== Stationary-phase-induced ribosome-associated protein (sra) in Citrobacter rodentium [D2TJA5] ==

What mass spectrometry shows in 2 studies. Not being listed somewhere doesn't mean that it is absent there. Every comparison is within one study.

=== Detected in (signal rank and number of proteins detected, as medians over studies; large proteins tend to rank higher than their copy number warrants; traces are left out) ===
• colon epithelium (Mus musculus with Citrobacter rodentium) | no. 4000 of 6300 (1 study)

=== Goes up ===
• wild-type C. rodentium-attached cells (6 dpi) vs uninfected [EpCAM+ colonic epithelial cells sorted from distal colon of C57BL/6 mice]: 9.5× (n=3)
• CRM12 C. rodentium-attached cells (6 dpi) vs uninfected [EpCAM+ colonic epithelial cells sorted from distal colon of C57BL/6 mice]: 2.7× (n=3)
• C. rodentium-attached vs non-attached cells, wild-type infection at 6 dpi [EpCAM+ colonic epithelial cells sorted from distal colon of C57BL/6 mice]: 5.9× (n=3)